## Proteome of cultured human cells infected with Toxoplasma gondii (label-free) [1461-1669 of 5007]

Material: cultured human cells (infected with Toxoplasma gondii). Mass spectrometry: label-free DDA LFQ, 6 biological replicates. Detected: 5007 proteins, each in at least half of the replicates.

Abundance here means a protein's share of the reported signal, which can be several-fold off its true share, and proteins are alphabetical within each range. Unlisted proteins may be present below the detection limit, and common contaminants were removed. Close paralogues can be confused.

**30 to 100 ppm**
* ACAA2 3-ketoacyl-CoA thiolase, mitochondrial
* AFDN Afadin
* AIP AH receptor-interacting protein
* ANKRD17 Ankyrin repeat domain-containing protein 17
* ARPC2 Actin-related protein 2/3 complex subunit 2
* ARPC3 Actin-related protein 2/3 complex subunit 3
* ARPC5 Actin-related protein 2/3 complex subunit 5
* ATXN2 Ataxin-2
* BAG3 BAG family molecular chaperone regulator 3
* BZW2 eIF5-mimic protein 1
* C8orf33 UPF0488 protein C8orf33
* CARHSP1 Calcium-regulated heat-stable protein 1
* CAT Catalase
* CBFB Core-binding factor subunit beta
* CBX1 Chromobox protein homolog 1
* CBX5 Chromobox protein homolog 5
* CCDC6 Coiled-coil domain-containing protein 6
* CDC73 Parafibromin
* CEP170 Centrosomal protein of 170 kDa
* CFAP298 Cilia- and flagella-associated protein 298
* CHCHD2/CHCHD2P9 Coiled-coil-helix-coiled-coil-helix domain-containing protein 2
* CHD1 Chromodomain-helicase-DNA-binding protein 1
* CIAPIN1 Anamorsin
* CLIC4 Chloride intracellular channel protein 4
* CLPP ATP-dependent Clp protease proteolytic subunit, mitochondrial
* COLGALT1 Procollagen galactosyltransferase 1
* COPS8 COP9 signalosome complex subunit 8
* CSNK2A2 Casein kinase II subunit alpha'
* CSTB Cystatin-B
* CTNNB1 Catenin beta-1
* CTNNBL1 Beta-catenin-like protein 1
* CUL4B Cullin-4B
* CWC15 Spliceosome-associated protein CWC15 homolog
* CWF19L2 CWF19-like protein 2
* DDX50 ATP-dependent RNA helicase DDX50
* DENR Density-regulated protein
* DIDO1 Death-inducer obliterator 1
* DKFZp686J1372 Epididymis luminal protein 189
* DLST Dihydrolipoyllysine-residue succinyltransferase component of 2-oxoglutarate dehydrogenase complex, mitochondrial
* DNAJC2 DnaJ homolog subfamily C member 2
* DNM1L Dynamin-1-like protein
* ECI2 Enoyl-CoA delta isomerase 2
* ECPAS Proteasome adapter and scaffold protein ECM29
* EDC3 Enhancer of mRNA-decapping protein 3
* EHD1 EH domain-containing protein 1
* EIF4E Eukaryotic translation initiation factor 4E
* EMG1 Ribosomal RNA small subunit methyltransferase NEP1
* ERLIN2 Erlin-2
* EXOSC1 Exosome complex component CSL4
* EXOSC6 Exosome complex component MTR3
* FAF2 FAS-associated factor 2
* FAM136A Protein FAM136A
* FAM162A Protein FAM162A
* FAM98B Protein FAM98B
* FKBP5 Peptidyl-prolyl cis-trans isomerase FKBP5
* FMR1 Fragile X messenger ribonucleoprotein 1
* FXR2 RNA-binding protein FXR2
* G6PD Glucose-6-phosphate 1-dehydrogenase
* GAPVD1 GTPase-activating protein and VPS9 domain-containing protein 1
* GFPT1 Glutamine--fructose-6-phosphate aminotransferase [isomerizing] 1
* HAX1 HCLS1-associated protein X-1
* HCCS Holocytochrome c-type synthase
* HLA-A HLA class I histocompatibility antigen, A alpha chain
* HSPA14 Heat shock 70 kDa protein 14
* IDI1 Isopentenyl-diphosphate Delta-isomerase 1
* IMPDH1 Inosine-5'-monophosphate dehydrogenase 1
* IRF2BP2 Interferon regulatory factor 2-binding protein 2
* KPNA3 Importin subunit alpha-4
* KRI1 Protein KRI1 homolog
* LARP4B La-related protein 4B
* LARP7 La-related protein 7
* LIG1 DNA ligase 1
* LIN7C Protein lin-7 homolog C
* LMAN1 Protein ERGIC-53
* LRRFIP1 Leucine-rich repeat flightless-interacting protein 1
* LSM4 U6 snRNA-associated Sm-like protein LSm4
* LSM8 U6 snRNA-associated Sm-like protein LSm8
* LTV1 Protein LTV1 homolog
* MAP1B Microtubule-associated protein 1B
* MAP7D3 MAP7 domain-containing protein 3
* MAPK1 Mitogen-activated protein kinase 1
* MCTS1 Malignant T-cell-amplified sequence 1
* MDN1 Midasin
* MMTAG2 Multiple myeloma tumor-associated protein 2
* MORF4L2 Mortality factor 4-like protein 2
* MPG DNA-3-methyladenine glycosylase
* MPI Mannose-6-phosphate isomerase
* MPST 3-mercaptopyruvate sulfurtransferase
* MRE11 Double-strand break repair protein MRE11
* MRPL2 Large ribosomal subunit protein uL2m
* MRPL38 Large ribosomal subunit protein mL38
* MRPL39 Large ribosomal subunit protein mL39
* MRPL40 Large ribosomal subunit protein mL40
* MRPL44 Large ribosomal subunit protein mL44
* MRPL45 Large ribosomal subunit protein mL45
* MRPL47 Large ribosomal subunit protein uL29m
* MRPL50 Large ribosomal subunit protein mL50
* MRPS11 Small ribosomal subunit protein uS11m
* MRPS16 Small ribosomal subunit protein bS16m
* MRPS25 Small ribosomal subunit protein mS25
* MRPS27 Small ribosomal subunit protein mS27
* MRPS5 Small ribosomal subunit protein uS5m
* MTAP S-methyl-5'-thioadenosine phosphorylase
* MTCH2 Mitochondrial carrier homolog 2
* MYCBP c-Myc-binding protein
* NCOA5 Nuclear receptor coactivator 5
* NDUFA6 NADH dehydrogenase [ubiquinone] 1 alpha subcomplex subunit 6
* NDUFB9 NADH dehydrogenase [ubiquinone] 1 beta subcomplex subunit 9
* NDUFS2 NADH dehydrogenase [ubiquinone] iron-sulfur protein 2, mitochondrial
* NDUFS8 NADH dehydrogenase [ubiquinone] iron-sulfur protein 8, mitochondrial
* NIP7 60S ribosome subunit biogenesis protein NIP7 homolog
* NOL10 Nucleolar protein 10
* NOL7 U3 small nucleolar RNA-associated protein NOL7
* NOP10 H/ACA ribonucleoprotein complex subunit 3
* NUP155 Nuclear pore complex protein Nup155
* NVL Nuclear valosin-containing protein-like
* NXF1 Nuclear RNA export factor 1
* PELP1 Proline-, glutamic acid- and leucine-rich protein 1
* PFKL ATP-dependent 6-phosphofructokinase, liver type
* PGM3 Phosphoacetylglucosamine mutase
* PHF5A PHD finger-like domain-containing protein 5A
* POLA1 DNA polymerase alpha catalytic subunit
* POLE3 DNA polymerase epsilon subunit 3
* POLR2C DNA-directed RNA polymerase II subunit RPB3
* PPIL1 Peptidyl-prolyl cis-trans isomerase-like 1
* PPIL4 Peptidyl-prolyl cis-trans isomerase-like 4
* PRPF31 U4/U6 small nuclear ribonucleoprotein Prp31
* PRPS2 Ribose-phosphate pyrophosphokinase 2
* PSMD9 26S proteasome non-ATPase regulatory subunit 9
* PSME1 Proteasome activator complex subunit 1
* PTPN11 Tyrosine-protein phosphatase non-receptor type 11
* PUS7 Pseudouridylate synthase 7 homolog
* PYM1 Partner of Y14 and mago
* RAB1A Ras-related protein Rab-1A
* RBM22 Pre-mRNA-splicing factor RBM22
* RCN2 Reticulocalbin-2
* RIOK1 Serine/threonine-protein kinase RIO1
* RO60 RNA-binding protein RO60
* RSL24D1 Probable ribosome biogenesis protein RLP24
* SCRIB Protein scribble homolog
* SLC16A1 Monocarboxylate transporter 1
* SLTM SAFB-like transcription modulator
* SMARCE1 SWI/SNF-related matrix-associated actin-dependent regulator of chromatin subfamily E member 1
* SMCHD1 Structural maintenance of chromosomes flexible hinge domain-containing protein 1
* SMS Spermine synthase
* SNAP29 Synaptosomal-associated protein 29
* SNX6 Sorting nexin-6
* SPCS2 Signal peptidase complex subunit 2
* SRPK1 SRSF protein kinase 1
* SRPRA Signal recognition particle receptor subunit alpha
* STK26 Serine/threonine-protein kinase 26
* SURF6 Surfeit locus protein 6
* TBL2 Transducin beta-like protein 2
* TECR Very-long-chain enoyl-CoA reductase
* TGGT1_201680 Putative eukaryotic initiation factor-3 subunit 10 from Toxoplasma gondii
* TGGT1_203630 Ribosomal protein RPL44 from Toxoplasma gondii
* TGGT1_204050 subtilisin from Toxoplasma gondii
* TGGT1_205440 T-complex protein 1 subunit gamma from Toxoplasma gondii
* TGGT1_209950 Putative thioredoxin from Toxoplasma gondii
* TGGT1_211040 Protein transport protein Sec61 subunit beta from Toxoplasma gondii
* TGGT1_214940 MIC2-associated protein M2AP from Toxoplasma gondii
* TGGT1_218520 Microneme protein MIC6 from Toxoplasma gondii
* TGGT1_221380 Alba 1 from Toxoplasma gondii
* TGGT1_234380 Uncharacterized protein from Toxoplasma gondii
* TGGT1_240600 Putative chaperonin cpn60 from Toxoplasma gondii
* TGGT1_245620 Ribosomal-ubiquitin protein RPS27A from Toxoplasma gondii
* TGGT1_247350 Thioredoxin domain-containing protein from Toxoplasma gondii
* TGGT1_247510 fructose-bisphosphatase from Toxoplasma gondii
* TGGT1_249250 Ribosomal protein RPL35A from Toxoplasma gondii
* TGGT1_249270 protein disulfide-isomerase from Toxoplasma gondii
* TGGT1_251690 serine--tRNA ligase from Toxoplasma gondii
* TGGT1_257380 Inhibitor of cysteine protease 1 from Toxoplasma gondii
* TGGT1_258410 Photosensitized INA-labeled protein PHIL1 from Toxoplasma gondii
* TGGT1_269190 Glyceraldehyde-3-phosphate dehydrogenase GAPDH2 from Toxoplasma gondii
* TGGT1_270320 protein-serine/threonine phosphatase from Toxoplasma gondii
* TGGT1_275440 Dense granule protein GRA6 from Toxoplasma gondii
* TGGT1_286420B Putative elongation factor 1-alpha (EF-1-ALPHA) from Toxoplasma gondii
* TGGT1_287500 CCT-theta from Toxoplasma gondii
* TGGT1_290670 Leucyl aminopeptidase LAP from Toxoplasma gondii
* TGGT1_291960 Rhoptry kinase family protein ROP40 (Incomplete catalytic triad) from Toxoplasma gondii
* TGGT1_308020 SAG-related sequence SRS57 from Toxoplasma gondii
* TGGT1_311240 Putative DnaJ family chaperone from Toxoplasma gondii
* TGGT1_360830 Nucleoside-triphosphatase from Toxoplasma gondii
* THOP1 Thimet oligopeptidase
* TIMM8A Mitochondrial import inner membrane translocase subunit Tim8 A
* TIMM9 Mitochondrial import inner membrane translocase subunit Tim9
* TMX1 Thioredoxin-related transmembrane protein 1
* TNKS1BP1 182 kDa tankyrase-1-binding protein
* TOP2B DNA topoisomerase 2-beta
* TOR1AIP1 Torsin-1A-interacting protein 1
* TRIR Telomerase RNA component interacting RNase
* TTC1 Tetratricopeptide repeat protein 1
* TUBB6 Tubulin beta-6 chain
* UAP1 UDP-N-acetylhexosamine pyrophosphorylase
* UBAP2 Ubiquitin-associated protein 2
* UBE2C Ubiquitin-conjugating enzyme E2 C
* UBE2T Ubiquitin-conjugating enzyme E2 T
* UFC1 Ubiquitin-fold modifier-conjugating enzyme 1
* UQCRFS1/UQCRFS1P1 Cytochrome b-c1 complex subunit Rieske, mitochondrial
* USP7 Ubiquitin carboxyl-terminal hydrolase 7
* UTP11 Probable U3 small nucleolar RNA-associated protein 11
* UTP3 Something about silencing protein 10
* WDR3 WD repeat-containing protein 3
* WDR36 WD repeat-containing protein 36
* WDR46 WD repeat-containing protein 46
* XPO5 Exportin-5
* ZNF638 Zinc finger protein 638
* ZPR1 Zinc finger protein ZPR1
* ZW10 Centromere/kinetochore protein zw10 homolog